== Staphylococcus aureus SAUSA300_1184 Thiamine-binding protein domain-containing protein ==

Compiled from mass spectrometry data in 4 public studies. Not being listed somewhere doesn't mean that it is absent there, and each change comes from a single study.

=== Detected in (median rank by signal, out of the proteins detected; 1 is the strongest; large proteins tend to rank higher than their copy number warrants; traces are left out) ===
cultured cells  no. 960 of 1700 (4 studies, 460 to 1100)

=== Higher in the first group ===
500 µM 2,2-dipyridyl (6 h) vs untreated — Staphylococcus aureus USA300 LAC wild-type cells grown in TSB — 1.6× (n=3)
16 h vs 3 h of growth — cells of Staphylococcus aureus USA300 LAC grown in TSB — 1.7× (n=4)
6 h vs 3 h of growth — secreted proteins from Staphylococcus aureus USA300 LAC cultures grown in TSB — 1.5× (n=4)
16 h vs 3 h of growth — secreted proteins from Staphylococcus aureus USA300 LAC cultures grown in TSB — 2.1× (n=4)

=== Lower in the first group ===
growth in milk vs growth on BHI — Staphylococcus aureus JE2 (MRSA) cultures grown on agar — 9.2× (n=5)
growth in milk vs growth on bovine serum — Staphylococcus aureus JE2 (MRSA) cultures grown on agar — 5.5× (n=5)